Title: Aggregatibacter aphrophilus rplE 50S ribosomal protein L5

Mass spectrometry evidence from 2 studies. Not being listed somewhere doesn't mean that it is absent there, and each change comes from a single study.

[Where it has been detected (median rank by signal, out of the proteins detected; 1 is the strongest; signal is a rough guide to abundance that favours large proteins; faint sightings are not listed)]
- cultured cells  rank 82 of 1600 (1 study)
- HGEK-16 gingival keratinocytes (Homo sapiens with Aggregatibacter aphrophilus with Aggregatibacter actinomycetemcomitans)  rank 1600 of 3300 (1 study)
- HGEK-16 gingival keratinocytes (Homo sapiens with Aggregatibacter aphrophilus)  rank 2100 of 3300 (1 study)

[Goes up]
- HK83 Δtle5 Δglh vs wild-type HK83, both with A. actinomycetemcomitans JP2 [immortalized human gingival keratinocyte HGEK-16 cells]: 2.1x (n=6)